TJP1 – Tight junction protein 1, Equus caballus [F6VAF4]

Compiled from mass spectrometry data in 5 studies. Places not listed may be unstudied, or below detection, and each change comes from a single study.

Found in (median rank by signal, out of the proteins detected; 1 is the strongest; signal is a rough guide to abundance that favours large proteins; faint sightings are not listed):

right ventricle: #480 of 4600 (1 study)
myofibroblasts: #760 of 3200 (1 study)
right atrium: #880 of 3900 (2 studies, 480 to 1300)
left ventricle: #860 of 3600 (2 studies, 460 to 1300)
left atrium: #890 of 3100 (3 studies, 490 to 1200)
superficial digital flexor tendon: #1200 of 4600 (1 study)
common digital extensor tendon: #1200 of 3800 (1 study)
deep digital flexor tendon: #1300 of 3900 (1 study)